Trypanosoma cruzi TCDM_06595 (Tyrosine aminotransferase)

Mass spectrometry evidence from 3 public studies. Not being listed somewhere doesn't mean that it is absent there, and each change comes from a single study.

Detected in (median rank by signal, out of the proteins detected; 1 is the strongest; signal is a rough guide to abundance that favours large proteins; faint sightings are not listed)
cultured cells	rank 360 of 3200 (3 studies, 250 to 610)

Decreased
metacyclic trypomastigotes vs epimastigotes [Trypanosoma cruzi Sylvio X10 metacyclic trypomastigotes purified from culture vs Trypanosoma cruzi Sylvio X10 epimastigotes from axenic culture]: 1.6x (n=4)
amastigotes vs epimastigotes [Trypanosoma cruzi Sylvio X10 amastigotes purified from infected H9-C2 cardiomyocyte cultures vs Trypanosoma cruzi Sylvio X10 epimastigotes from axenic culture]: 5.1x (n=4)
cell-derived trypomastigotes vs epimastigotes [Trypanosoma cruzi Sylvio X10 cell culture-derived trypomastigotes from infected H9-C2 cardiomyocyte cultures vs Trypanosoma cruzi Sylvio X10 epimastigotes from axenic culture]: 4.1x (n=4)